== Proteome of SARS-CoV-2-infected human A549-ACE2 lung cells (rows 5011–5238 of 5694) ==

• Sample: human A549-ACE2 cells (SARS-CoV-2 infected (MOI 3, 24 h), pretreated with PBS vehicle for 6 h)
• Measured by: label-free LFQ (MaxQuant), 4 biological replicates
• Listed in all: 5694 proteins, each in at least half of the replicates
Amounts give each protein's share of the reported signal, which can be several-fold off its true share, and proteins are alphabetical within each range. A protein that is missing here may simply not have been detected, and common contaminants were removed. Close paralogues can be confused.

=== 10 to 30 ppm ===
gene	protein_name
ABHD17B	Alpha/beta hydrolase domain-containing protein 17B
ACADS	Short-chain specific acyl-CoA dehydrogenase, mitochondrial
AFAP1	Actin filament-associated protein 1
AFG2B	ATPase family gene 2 protein homolog B
ALAS1	5-aminolevulinate synthase, non-specific, mitochondrial
ALG6	Dolichyl pyrophosphate Man9GlcNAc2 alpha-1,3-glucosyltransferase
ANKIB1	Ankyrin repeat and IBR domain-containing protein 1
ANKRD27	Ankyrin repeat domain-containing protein 27
ANKS1A	Ankyrin repeat and SAM domain-containing protein 1A
ANKZF1	tRNA endonuclease ANKZF1
ARIH2	E3 ubiquitin-protein ligase ARIH2
ARL6	ADP-ribosylation factor-like protein 6
ARMC9	LisH domain-containing protein ARMC9
ASDURF	ASNSD1 upstream open reading frame protein
ASRGL1	Isoaspartyl peptidase/L-asparaginase
ATN1	Atrophin-1
ATP9A	Probable phospholipid-transporting ATPase IIA
ATPAF2	ATP synthase mitochondrial F1 complex assembly factor 2
AVL9	Late secretory pathway protein AVL9 homolog
BCKDK	Branched-chain alpha-ketoacid dehydrogenase kinase
BCR	Breakpoint cluster region protein
BLOC1S5	Biogenesis of lysosome-related organelles complex 1 subunit 5
BLTP3B	Bridge-like lipid transfer protein family member 3B
BMPR2	Bone morphogenetic protein receptor type-2
BUB1	Mitotic checkpoint serine/threonine-protein kinase BUB1
C17orf75	Protein Njmu-R1
C1orf198	Uncharacterized protein C1orf198
C1orf50	Uncharacterized protein C1orf50
CAMLG	Guided entry of tail-anchored proteins factor CAMLG
CANT1	Soluble calcium-activated nucleotidase 1
CCNB2	G2/mitotic-specific cyclin-B2
CCNH	Cyclin-H
CEP85	Centrosomal protein of 85 kDa
CIC	Protein capicua homolog
CNNM3	Metal transporter CNNM3
COL7A1	Collagen alpha-1(VII) chain
COQ8A	Atypical kinase COQ8A, mitochondrial
CUEDC1	CUE domain-containing protein 1
CWC25	Pre-mRNA-splicing factor CWC25 homolog
CXorf38	Uncharacterized protein CXorf38
DAXX	Death domain-associated protein 6
DCAF8	DDB1- and CUL4-associated factor 8
DCAKD	Dephospho-CoA kinase domain-containing protein
DDR1	Epithelial discoidin domain-containing receptor 1
DERPC	Decreased expression in renal and prostate cancer protein
DGCR8	Microprocessor complex subunit DGCR8
DHX34	Probable ATP-dependent RNA helicase DHX34
DHX8	ATP-dependent RNA helicase DHX8
DNAJC17	DnaJ homolog subfamily C member 17
DOCK11	Dedicator of cytokinesis protein 11
DOCK6	Dedicator of cytokinesis protein 6
DYRK1A	Dual specificity tyrosine-phosphorylation-regulated kinase 1A
ECSIT	Evolutionarily conserved signaling intermediate in Toll pathway, mitochondrial
EHMT2	Histone-lysine N-methyltransferase EHMT2
ELF1	ETS-related transcription factor Elf-1
ELP6	Elongator complex protein 6
EMC6	ER membrane protein complex subunit 6
EOGT	EGF domain-specific O-linked N-acetylglucosamine transferase
EPB41	Protein 4.1
EPG5	Ectopic P granules protein 5 homolog
FAM169A	Soluble lamin-associated protein of 75 kDa
FARP1	FERM, ARHGEF and pleckstrin domain-containing protein 1
FBXO17	F-box only protein 17
FBXO3	F-box only protein 3
FCF1	rRNA-processing protein FCF1 homolog
FEZ2	Fasciculation and elongation protein zeta-2
FIGNL1	Fidgetin-like protein 1
FNDC3A	Fibronectin type-III domain-containing protein 3A
GABRB3	Gamma-aminobutyric acid receptor subunit beta-3
GAMT	Guanidinoacetate N-methyltransferase
GCFC2	Intron Large complex component GCFC2
GFM2	Ribosome-releasing factor 2, mitochondrial
GID8	Glucose-induced degradation protein 8 homolog
GLTP	Glycolipid transfer protein
GNAQ	Guanine nucleotide-binding protein G(q) subunit alpha
GPN3	GPN-loop GTPase 3
GRK2	Beta-adrenergic receptor kinase 1
GSE1	Genetic suppressor element 1
GSPT2	Eukaryotic peptide chain release factor GTP-binding subunit ERF3B
GTF2H1	General transcription factor IIH subunit 1
GTPBP1	GTP-binding protein 1
HEXIM2	Protein HEXIM2
HIP1R	Huntingtin-interacting protein 1-related protein
HJURP	Holliday junction recognition protein
HMCES	Abasic site processing protein HMCES
HMMR	Hyaluronan mediated motility receptor
HSCB	Iron-sulfur cluster co-chaperone protein HscB
HSPA12A	Heat shock 70 kDa protein 12A
HTT	Huntingtin
IFT81	Intraflagellar transport protein 81 homolog
IGSF3	Immunoglobulin superfamily member 3
INTS4	Integrator complex subunit 4
INTS6	Integrator complex subunit 6
IRF2BPL	Probable E3 ubiquitin-protein ligase IRF2BPL
ITPRID2	Protein ITPRID2
KCTD9	BTB/POZ domain-containing protein KCTD9
KHNYN	Protein KHNYN
KLF5	Krueppel-like factor 5
KSR1	Kinase suppressor of Ras 1
LIN9	Protein lin-9 homolog
LRCH1	Leucine-rich repeat and calponin homology domain-containing protein 1
LRRC1	Leucine-rich repeat-containing protein 1
LRRC8D	Volume-regulated anion channel subunit LRRC8D
MAGED1	Melanoma-associated antigen D1
MAP2K6	Dual specificity mitogen-activated protein kinase kinase 6
MARK3	MAP/microtubule affinity-regulating kinase 3
MAX	Protein max
MCAT	Malonyl-CoA-acyl carrier protein transacylase, mitochondrial
MED21	Mediator of RNA polymerase II transcription subunit 21
MED24	Mediator of RNA polymerase II transcription subunit 24
MEN1	Menin
METTL5	rRNA N(6)-adenosine-methyltransferase METTL5
MICAL3	[F-actin]-monooxygenase MICAL3
MKLN1	Muskelin
MON1B	Vacuolar fusion protein MON1 homolog B
MRGBP	MRG/MORF4L-binding protein
MRPL54	Large ribosomal subunit protein mL54
MRTFA	Myocardin-related transcription factor A
MTA3	Metastasis-associated protein MTA3
MTERF3	Transcription termination factor 3, mitochondrial
MTM1	Myotubularin
MTMR2	Phosphatidylinositol-3,5-bisphosphate 3-phosphatase MTMR2
MTMR6	Phosphatidylinositol-3,5-bisphosphate 3-phosphatase MTMR6
MTRR	Methionine synthase reductase
NANP	N-acylneuraminate-9-phosphatase
NBAS	NBAS subunit of NRZ tethering complex
NEPRO	Nucleolus and neural progenitor protein
NFIB	Nuclear factor 1 B-type
NKAP	NF-kappa-B-activating protein
NSMAF	Protein FAN
NUB1	NEDD8 ultimate buster 1
NUMBL	Numb-like protein
ORC5	Origin recognition complex subunit 5
OSTM1	Osteopetrosis-associated transmembrane protein 1
OXR1	Oxidation resistance protein 1
PAK1	Serine/threonine-protein kinase PAK 1
PATJ	InaD-like protein
PBRM1	Protein polybromo-1
PCNT	Pericentrin
PCNX3	Pecanex-like protein 3
PEX1	Peroxisomal ATPase PEX1
PFKFB2	6-phosphofructo-2-kinase/fructose-2,6-bisphosphatase 2
PHLDA2	Pleckstrin homology-like domain family A member 2
PIP4K2A	Phosphatidylinositol 5-phosphate 4-kinase type-2 alpha
PKMYT1	Membrane-associated tyrosine- and threonine-specific cdc2-inhibitory kinase
PLAAT3	Phospholipase A and acyltransferase 3
PLEKHA6	Pleckstrin homology domain-containing family A member 6
PLEKHA7	Pleckstrin homology domain-containing family A member 7
POLR2K	DNA-directed RNA polymerases I, II, and III subunit RPABC4
POLR2L	DNA-directed RNA polymerases I, II, and III subunit RPABC5
PPP1R21	Protein phosphatase 1 regulatory subunit 21
PSMG4	Proteasome assembly chaperone 4
PTCD1	Pentatricopeptide repeat-containing protein 1, mitochondrial
PTEN	Phosphatidylinositol 3,4,5-trisphosphate 3-phosphatase and dual-specificity protein phosphatase PTEN
PTPRK	Receptor-type tyrosine-protein phosphatase kappa
RAB22A	Ras-related protein Rab-22A
RAB33B	Ras-related protein Rab-33B
RABEP1	Rab GTPase-binding effector protein 1
RABEP2	Rab GTPase-binding effector protein 2
RABGEF1	Rab5 GDP/GTP exchange factor
RAD18	E3 ubiquitin-protein ligase RAD18
RALBP1	RalA-binding protein 1
RASAL2	Ras GTPase-activating protein nGAP
RBM15B	Putative RNA-binding protein 15B
RFT1	Man(5)GlcNAc(2)-PP-dolichol translocation protein RFT1
RNASEH1	Ribonuclease H1
RNF170	E3 ubiquitin-protein ligase RNF170
RNF31	E3 ubiquitin-protein ligase RNF31
ROBO1	Roundabout homolog 1
RPP25	Ribonuclease P protein subunit p25
RPS19BP1	Active regulator of SIRT1
RXRA	Retinoic acid receptor RXR-alpha
SDC4	Syndecan-4
SELENBP1	Methanethiol oxidase
SHANK2	SH3 and multiple ankyrin repeat domains protein 2
SIRT6	NAD-dependent protein deacylase sirtuin-6
SLC11A2	Natural resistance-associated macrophage protein 2
SLC12A4	Solute carrier family 12 member 4
SLC15A4	Solute carrier family 15 member 4
SLC25A32	Solute carrier family 25 member 32
SLC29A3	Equilibrative nucleoside transporter 3
SMAD5	Mothers against decapentaplegic homolog 5
SNUPN	Snurportin-1
SNX24	Sorting nexin-24
SOWAHC	Ankyrin repeat domain-containing protein SOWAHC
STEAP2	Metalloreductase STEAP2
STX6	Syntaxin-6
SUPT7L	STAGA complex 65 subunit gamma
SURF1	Surfeit locus protein 1
TAF12	Transcription initiation factor TFIID subunit 12
TAF5	Transcription initiation factor TFIID subunit 5
TAF7	Transcription initiation factor TFIID subunit 7
TAOK2	Serine/threonine-protein kinase TAO2
TBCC	Tubulin-specific chaperone C
TDRD7	Tudor domain-containing protein 7
TIMM10B	Mitochondrial import inner membrane translocase subunit Tim10 B
TIPIN	TIMELESS-interacting protein
TJP3	Tight junction protein ZO-3
TM7SF3	Transmembrane 7 superfamily member 3
TMEM132A	Transmembrane protein 132A
TMEM209	Transmembrane protein 209
TMEM237	Transmembrane protein 237
TNRC6A	Trinucleotide repeat-containing gene 6A protein
TRIML2	Probable E3 ubiquitin-protein ligase TRIML2
TRMT2A	tRNA (uracil-5-)-methyltransferase homolog A
TTC38	Tetratricopeptide repeat protein 38
UBE2E1	Ubiquitin-conjugating enzyme E2 E1
UBE2F	NEDD8-conjugating enzyme UBE2F
UBXN2B	UBX domain-containing protein 2B
UGT1A7/UGT1A9/UGT1A8	UDP-glucuronosyltransferase 1A7
UMAD1	UBAP1-MVB12-associated (UMA)-domain containing protein 1
UPF3B	Regulator of nonsense transcripts 3B
UPK1B	Uroplakin-1b
URB2	Unhealthy ribosome biogenesis protein 2 homolog
USP25	Ubiquitin carboxyl-terminal hydrolase 25
USP34	Ubiquitin carboxyl-terminal hydrolase 34
USP40	Ubiquitin carboxyl-terminal hydrolase 40
VARS2	Valine--tRNA ligase, mitochondrial
VHL	von Hippel-Lindau disease tumor suppressor
WDCP	WD repeat and coiled-coil-containing protein
WDR83	WD repeat domain-containing protein 83
WDSUB1	WD repeat, SAM and U-box domain-containing protein 1
YJU2	Splicing factor YJU2
YRDC	Threonylcarbamoyl-AMP synthase
ZBTB7B	Zinc finger and BTB domain-containing protein 7B
ZNF217	Zinc finger protein 217
ZNHIT2	Zinc finger HIT domain-containing protein 2
ZWINT	Outer kinetochore KNL1 complex subunit ZWINT